Title: BP0356 – GntR-family transcription regulator, Bordetella pertussis

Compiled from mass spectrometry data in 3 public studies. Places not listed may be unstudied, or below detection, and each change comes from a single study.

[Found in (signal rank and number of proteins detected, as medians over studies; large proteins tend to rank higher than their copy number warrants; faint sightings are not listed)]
cultured cells [#440 of 1900 (2 studies, 260 to 630)]

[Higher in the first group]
Bordetella pertussis Tohama I cultured in Steiner-Scholte medium; hfq deletion vs wild type, both in iron-depleted medium: 5.2x (n=4)
Bordetella pertussis Tohama I cultured in Steiner-Scholte medium; iron-depleted vs iron-replete medium, wild type: 2.1x (n=4)
Bordetella pertussis Tohama I cultured in Steiner-Scholte medium; iron-depleted vs iron-replete medium, hfq mutant: 7.5x (n=4)

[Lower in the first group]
Bordetella pertussis Tohama I cells grown in Stainer-Scholte medium; 50 mM MgSO4 modulating conditions vs non-modulating conditions, in wild type: 1.6x (n=5)